STRAP (Serine/threonine kinase receptor associated protein), Macaca fascicularis

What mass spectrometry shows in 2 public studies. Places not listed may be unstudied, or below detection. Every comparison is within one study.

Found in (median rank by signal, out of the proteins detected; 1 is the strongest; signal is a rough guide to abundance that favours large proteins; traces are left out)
- spinal cord: no. 430 of 5200 (1 study)
- cerebral cortex: no. 560 of 5300 (1 study)

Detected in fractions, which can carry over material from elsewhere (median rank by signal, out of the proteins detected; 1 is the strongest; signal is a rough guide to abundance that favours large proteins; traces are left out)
- cerebral cortex, synaptosomes: no. 730 of 7900 (1 study)